**Proteome of Azotobacter chroococcum NCIMB 8003 grown under the reference (control) condition (rows 1–279 of 839)**

Azotobacter chroococcum is a free-living, aerobic soil bacterium that can fix atmospheric nitrogen and is studied as a plant-growth-promoting biofertilizer. Cells were grown under the study's control condition, the reference against which nitrogen-fixing and phosphorus-mobilizing cultures were compared. They were washed, broken by sonication, and the whole-cell proteins were analysed by label-free LC-MS/MS.

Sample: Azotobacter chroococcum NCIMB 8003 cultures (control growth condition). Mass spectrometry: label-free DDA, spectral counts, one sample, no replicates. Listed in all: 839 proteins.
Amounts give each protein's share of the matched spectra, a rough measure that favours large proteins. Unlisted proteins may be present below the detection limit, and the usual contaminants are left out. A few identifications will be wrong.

gene_name	name	amount (%)
groEL	Chaperonin GroEL	1.7
tuf	Elongation factor Tu	1.2
fusA	Elongation factor G	1
dnaK	Chaperone protein DnaK	0.97
GKQ51_11780	Isocitrate dehydrogenase	0.97
aceE	Pyruvate dehydrogenase E1 component	0.96
atpD	ATP synthase subunit beta	0.87
EV691_14625	Aconitate hydratase B	0.83
EV691_1652	Acetyl-CoA C-acetyltransferase	0.78
GKQ51_17190	GDP-mannose 6-dehydrogenase	0.75
EV691_12368	Phasin family protein	0.75
EV691_10168	2-oxoglutarate dehydrogenase E1 component	0.73
rpsE	Small ribosomal subunit protein uS5	0.67
atpA	ATP synthase subunit alpha	0.64
rpsA	30S ribosomal protein S1	0.63
EV691_10926	OOP family OmpA-OmpF porin	0.62
lpdA	Dihydrolipoyl dehydrogenase	0.62
rpsG	Small ribosomal subunit protein uS7	0.59
phbB	2,3-dihydroxy-2,3-dihydro-p-cumate dehydrogenase	0.58
rpoB	DNA-directed RNA polymerase subunit beta	0.58
GKQ51_10325	NADP-dependent glyceraldehyde-3-phosphate dehydrogenase	0.54
clpB	Chaperone protein ClpB	0.53
GKQ51_12480	Succinate dehydrogenase flavoprotein subunit	0.52
EV691_14120	Glutamine synthetase	0.51
EV691_13119	PrkA family serine protein kinase	0.5
rplB	Large ribosomal subunit protein uL2	0.49
tsf	Elongation factor Ts	0.49
HA520_04915	2Fe-2S iron-sulfur cluster binding domain-containing protein	0.48
algF	Alginate biosynthesis protein AlgF	0.47
rpsH	Small ribosomal subunit protein uS8	0.47
algC	Phosphomannomutase/phosphoglucomutase	0.47
aceF	Acetyltransferase component of pyruvate dehydrogenase complex	0.46
GKQ51_15855	Fumarate hydratase class I	0.45
HA520_15820	Glucan 1,4-alpha-glucosidase	0.45
rpoC	DNA-directed RNA polymerase subunit beta'	0.45
rplO	Large ribosomal subunit protein uL15	0.42
ilvC	Ketol-acid reductoisomerase (NADP(+))	0.42
GKQ51_15155	Peptidyl-prolyl cis-trans isomerase	0.41
rplM	Large ribosomal subunit protein uL13	0.41
ahpC	Alkyl hydroperoxide reductase C	0.39
tig	Trigger factor	0.39
EV691_10525	DNA binding protein	0.39
rplX	Large ribosomal subunit protein uL24	0.38
nuoG	NADH-quinone oxidoreductase	0.38
EV691_10170	Succinate dehydrogenase iron-sulfur subunit	0.38
EV691_10931	Phosphoenolpyruvate synthase	0.37
rho	Transcription termination factor Rho	0.37
zwf	Glucose-6-phosphate 1-dehydrogenase	0.36
GKQ51_00810	NAD(P) transhydrogenase subunit alpha part 1	0.36
serA	D-3-phosphoglycerate dehydrogenase	0.36
EV691_10167	Dihydrolipoyllysine-residue succinyltransferase component of 2-oxoglutarate dehydrogenase complex	0.35
secA	Protein translocase subunit SecA	0.35
rplN	Large ribosomal subunit protein uL14	0.35
pyk	Pyruvate kinase	0.35
pnp	Polyribonucleotide nucleotidyltransferase	0.35
guaB	Inosine-5'-monophosphate dehydrogenase	0.33
rpoA	DNA-directed RNA polymerase subunit alpha	0.33
rplA	Large ribosomal subunit protein uL1	0.33
hupB	DNA-binding protein HU-beta	0.32
iscS	Cysteine desulfurase IscS	0.32
EV691_10371	OmpA family protein	0.32
infB	Translation initiation factor IF-2	0.31
rplE	Large ribosomal subunit protein uL5	0.31
adk	Adenylate kinase	0.31
EV691_11376	Acetyl-CoA hydrolase/transferase family protein	0.3
rpsS	Small ribosomal subunit protein uS19	0.29
typA	Large ribosomal subunit assembly factor BipA	0.29
pykA-2	Pyruvate kinase	0.28
sthA	Soluble pyridine nucleotide transhydrogenase	0.28
fba	Fructose-1,6-bisphosphate aldolase	0.27
rpsJ	Small ribosomal subunit protein uS10	0.27
EV691_102167	Biotin carboxylase	0.27
EV691_14226	Pyruvate carboxylase subunit B	0.27
metE	5-methyltetrahydropteroyltriglutamate--homocysteine methyltransferase	0.27
pta	Phosphate acetyltransferase	0.27
btuB	TonB-dependent vitamin B12 receptor	0.27
rpsD	Small ribosomal subunit protein uS4	0.27
GKQ51_15620	Peptidase	0.27
EV691_10174	Citrate synthase	0.26
rplJ	Large ribosomal subunit protein uL10	0.26
rne	Ribonuclease E	0.26
cysN	Sulfate adenylyltransferase subunit 1	0.26
atpF	ATP synthase subunit b	0.26
eno-6	Enolase	0.26
EV691_12610	Aldose 1-epimerase family protein	0.26
rpsB	Small ribosomal subunit protein uS2	0.25
hslU	ATP-dependent protease ATPase subunit HslU	0.25
GKQ51_10470	Glucan 1,4-alpha-glucosidase	0.25
EV691_11459	ATP-dependent Clp protease ATP-binding subunit ClpA	0.24
nqrA	Na(+)-translocating NADH-quinone reductase subunit A	0.24
A0A4R1PQN0	Phospholipid transport system substrate-binding protein	0.24
rplF	Large ribosomal subunit protein uL6	0.24
lysS	Lysine--tRNA ligase	0.24
clpX	ATP-dependent Clp protease ATP-binding subunit ClpX	0.24
GKQ51_16040	OmpH family outer membrane protein	0.24
GKQ51_06395	Electron transfer flavoprotein-ubiquinone oxidoreductase	0.24
rpsF	Small ribosomal subunit protein bS6	0.24
EV691_12544	S1 motif domain-containing protein	0.23
htpG	Chaperone protein HtpG	0.23
edd-2	Phosphogluconate dehydratase	0.23
fbp	Fructose-1,6-bisphosphatase class 1	0.23
EV691_103230	Penicillin-binding protein activator	0.23
rplQ	Large ribosomal subunit protein bL17	0.23
EV691_11173	3-oxoacyl-[acyl-carrier-protein] reductase	0.23
rpsL	Small ribosomal subunit protein uS12	0.23
pepS16	Lon protease	0.22
ndk	Nucleoside diphosphate kinase	0.22
GKQ51_19275	Beta-ketoacyl synthase	0.22
frr	Ribosome-recycling factor	0.22
GKQ51_00055	OprD family porin	0.22
ftsZ	Cell division protein FtsZ	0.21
GKQ51_17025	endopeptidase La	0.21
EV691_13032	Putrescine-binding periplasmic protein	0.21
rpsN	Small ribosomal subunit protein uS14	0.2
hflK	Protein HflK	0.2
pepA	Probable cytosol aminopeptidase	0.2
rplK	Large ribosomal subunit protein uL11	0.2
GKQ51_00950	Biotin carboxylase	0.2
EV691_101334	Ribonucleoside-diphosphate reductase	0.2
HA520_02010	Sel1 repeat family protein	0.2
dnaJ	Chaperone protein DnaJ	0.2
rpsQ	Small ribosomal subunit protein uS17	0.2
purA	Adenylosuccinate synthetase	0.2
purH	Bifunctional purine biosynthesis protein PurH	0.2
argG	Argininosuccinate synthase	0.2
GKQ51_18035	TolC family protein	0.2
infC	Translation initiation factor IF-3	0.2
GKQ51_21330	Efflux RND transporter periplasmic adaptor subunit	0.2
HA520_14880	Periplasmic chaperone PpiD	0.2
nuoC	NADH-quinone oxidoreductase subunit C/D	0.2
rplC	Large ribosomal subunit protein uL3	0.2
aspS	Aspartate--tRNA(Asp/Asn) ligase	0.2
EV691_1585	Glucosyl-glycerol phosphate synthase	0.19
EV691_10934	Aconitate hydratase	0.19
iscU	Iron-sulfur cluster assembly scaffold protein IscU	0.19
EV691_14918	6-phosphogluconolactonase (Cycloisomerase 2 family)	0.19
clpP	ATP-dependent Clp protease proteolytic subunit	0.19
EV691_112102	Insulinase family protein	0.19
eno	Enolase	0.19
GKQ51_02750	ribose-phosphate diphosphokinase	0.18
metK	S-adenosylmethionine synthase	0.18
rpsP	Small ribosomal subunit protein bS16	0.18
rpmB	Large ribosomal subunit protein bL28	0.18
ptsP	phosphoenolpyruvate--protein phosphotransferase	0.18
GKQ51_01115	Aldose 1-epimerase family protein	0.18
EV691_103222	Ubiquinol-cytochrome c reductase iron-sulfur subunit	0.18
nusA	Transcription termination/antitermination protein NusA	0.18
GKQ51_19800	Extracellular solute-binding protein	0.18
carB	Carbamoyl phosphate synthase large chain	0.18
EV691_103120	Cold-shock protein	0.17
pgi	Glucose-6-phosphate isomerase	0.17
pckA	Phosphoenolpyruvate carboxykinase (ATP)	0.17
nuoF	NADH-quinone oxidoreductase subunit F	0.17
rplD	Large ribosomal subunit protein uL4	0.17
EV691_10868	Alginate export porin	0.17
HA520_08900	Glyceraldehyde-3-phosphate dehydrogenase	0.17
A0A4R1PX39	Uncharacterized protein	0.17
gyrA	DNA gyrase subunit A	0.17
GKQ51_23690	DNA-binding protein HU-beta	0.17
nifU	Nitrogen fixation protein NifU	0.17
rpsM	Small ribosomal subunit protein uS13	0.17
glyS	Glycine--tRNA ligase beta subunit	0.16
GKQ51_19940	Uroporphyrinogen-III C-methyltransferase	0.16
thiC	Phosphomethylpyrimidine synthase	0.16
bamC	Outer membrane protein assembly factor BamC	0.16
ilvD	Dihydroxy-acid dehydratase	0.16
pgk	Phosphoglycerate kinase	0.16
dksA	RNA polymerase-binding transcription factor DksA	0.16
ettA	Energy-dependent translational throttle protein EttA	0.16
phaP	TIGR01841 family phasin	0.16
sucD	Succinate--CoA ligase	0.16
grpE	Protein GrpE	0.16
leuC	3-isopropylmalate dehydratase large subunit	0.16
EV691_102171	DUF2333 family protein	0.16
rpsC	Small ribosomal subunit protein uS3	0.16
pyrG	CTP synthase	0.16
HA520_21030	VacJ family lipoprotein	0.16
GKQ51_10305	2-dehydro-3-deoxy-phosphogluconate aldolase	0.15
GKQ51_14785	Arc family DNA-binding protein	0.15
pheT	Phenylalanine--tRNA ligase beta subunit	0.15
rnr	Ribonuclease R	0.15
tyrS	Tyrosine--tRNA ligase	0.15
minD	Septum site-determining protein MinD	0.15
EV691_10689	Cytochrome c oxidase cbb3-type subunit 2	0.15
GKQ51_17245	Alginate biosynthesis protein AlgA	0.15
HA520_16380	FAD-dependent oxidoreductase	0.15
A0A4V2Q7K9	Probable alginate O-acetylase AlgJ	0.15
rpmC	Large ribosomal subunit protein uL29	0.14
rpmE	Large ribosomal subunit protein bL31	0.14
rpsT	Small ribosomal subunit protein bS20	0.14
pal	Peptidoglycan-associated lipoprotein	0.14
hfq	RNA-binding protein Hfq	0.14
EV691_11126	enoyl-CoA hydratase	0.14
GKQ51_00780	OsmC family protein	0.14
EV691_11774	Acetolactate synthase	0.14
rplR	Large ribosomal subunit protein uL18	0.14
GKQ51_19740	AsmA family protein	0.14
EV691_13018	Outer membrane OprD family porin	0.14
glyA	Serine hydroxymethyltransferase	0.14
sucC	Succinate--CoA ligase	0.14
topA	DNA topoisomerase 1	0.14
rplL	Large ribosomal subunit protein bL12	0.14
rpsU	Small ribosomal subunit protein bS21	0.13
atpC	ATP synthase epsilon chain	0.13
prs	Ribose-phosphate pyrophosphokinase	0.13
rplU	Large ribosomal subunit protein bL21	0.13
gatB	Aspartyl/glutamyl-tRNA(Asn/Gln) amidotransferase subunit B	0.13
HA520_15405	Transcriptional regulator	0.13
GKQ51_17010	Peptidyl-prolyl cis-trans isomerase	0.13
atpH	ATP synthase subunit delta	0.13
GKQ51_19710	S41 family peptidase	0.13
HA520_09630	Aspartokinase	0.13
atpG	ATP synthase gamma chain	0.13
rpsK	Small ribosomal subunit protein uS11	0.13
rpmI	Large ribosomal subunit protein bL35	0.13
GKQ51_00920	Cytochrome c4	0.13
GKQ51_11970	Uncharacterized protein	0.13
groES	Co-chaperonin GroES	0.13
GKQ51_15425	DUF2058 domain-containing protein	0.13
EV691_102121	Single-stranded DNA-binding protein	0.13
rplI	Large ribosomal subunit protein bL9	0.13
EV691_11086	NADP-dependent malic enzyme	0.13
GKQ51_02225	Transglutaminase family protein	0.13
HA520_10225	DUF2066 domain-containing protein	0.13
GKQ51_18520	Glutamate/aspartate ABC transporter substrate-binding protein	0.13
GKQ51_07355	Carbohydrate kinase	0.13
serS	Serine--tRNA ligase	0.13
HA520_01460	TonB-dependent siderophore receptor	0.13
mreB	Cell shape-determining protein MreB	0.13
guaA	GMP synthase [glutamine-hydrolyzing]	0.13
EV691_11196	Electron transfer flavoprotein subunit beta	0.13
EV691_108150	Bacterioferritin	0.12
rpmG	Large ribosomal subunit protein bL33	0.12
hscA	Chaperone protein HscA homolog	0.12
EV691_103224	Ubiquinol-cytochrome c reductase cytochrome c1 subunit	0.12
recA	Protein RecA	0.12
GKQ51_14930	Uncharacterized protein	0.12
EV691_11076	Glutamate synthase	0.12
HA520_03995	Enoyl-[acyl-carrier-protein] reductase	0.12
dapA	4-hydroxy-tetrahydrodipicolinate synthase	0.12
rpoD	RNA polymerase sigma factor RpoD	0.12
EV691_1068	Cold-shock protein	0.12
EV691_10425	histidine kinase	0.12
HA520_05615	Lipoprotein	0.12
rplP	Large ribosomal subunit protein uL16	0.12
A0A4R1PKE7	HU family DNA-binding protein	0.12
HA520_07295	Probable chromosome-partitioning protein ParB	0.12
GKQ51_17200	Alginate biosynthesis protein Alg44	0.12
EV691_105112	Cold-shock protein	0.11
trxA	Thioredoxin	0.11
proS	Proline--tRNA ligase	0.11
trpB	Tryptophan synthase beta chain	0.11
galU	UTP--glucose-1-phosphate uridylyltransferase	0.11
GKQ51_22350	Hydrolase	0.11
yiaY	L-threonine dehydrogenase	0.11
HA520_03410	Isocitrate lyase	0.11
efp	Elongation factor P	0.11
EV691_11592	Plasmid replication DNA-binding protein KfrA	0.11
greA	Transcription elongation factor GreA	0.11
EV691_11250	HemY protein	0.11
GKQ51_14000	DUF2076 domain-containing protein	0.11
HA520_13410	SIMPL domain-containing protein	0.11
GKQ51_14690	FimV family protein	0.11
lptD	LPS-assembly protein LptD	0.11
ilvE	Branched-chain-amino-acid aminotransferase	0.11
aroA	3-phosphoshikimate 1-carboxyvinyltransferase	0.11
ftsY	Signal recognition particle receptor FtsY	0.11
EV691_102139	Thioredoxin	0.11
accA	Acetyl-coenzyme A carboxylase carboxyl transferase subunit alpha	0.1
GKQ51_06030	Electron transfer flavoprotein subunit alpha	0.1
ileS	Isoleucine--tRNA ligase	0.1
ahcY	Adenosylhomocysteinase	0.1
bfr	Bacterioferritin	0.1
GKQ51_17525	Cytochrome-c peroxidase	0.1
amn	AMP nucleosidase	0.1
ppa	Inorganic pyrophosphatase	0.1
tatA	Sec-independent protein translocase protein TatA	0.1
alaS	Alanine--tRNA ligase	0.1
EV691_10253	Transketolase	0.1

Chaperones (GroEL, DnaK, ClpB), translation elongation factors and ribosomal proteins rank high, alongside pyruvate dehydrogenase and many TCA-cycle enzymes such as isocitrate dehydrogenase, aconitase, 2-oxoglutarate dehydrogenase and succinate dehydrogenase. This fits the vigorous aerobic respiration for which Azotobacter is known. Alginate biosynthesis proteins (AlgF, AlgC) and a phasin, a protein that coats polyhydroxybutyrate storage granules, are also prominent, consistent with the exopolysaccharide and storage-polymer production typical of this genus.